## DDR1 – Epithelial discoidin domain-containing receptor 1 in Macaca mulatta

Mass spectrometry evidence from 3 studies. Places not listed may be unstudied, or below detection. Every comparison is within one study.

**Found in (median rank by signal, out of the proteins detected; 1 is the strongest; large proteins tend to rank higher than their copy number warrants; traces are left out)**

- seminal plasma; no. 390 of 1600 (1 study)
- cerebrospinal fluid; no. 410 of 750 (1 study)
- hypothalamus; no. 2900 of 6100 (1 study)
- thyroid gland; no. 2700 of 5000 (1 study)
- fallopian tube; no. 3300 of 6400 (1 study)
- frontal pole; no. 3300 of 6000 (1 study)
- supramarginal gyrus; no. 3700 of 6200 (1 study)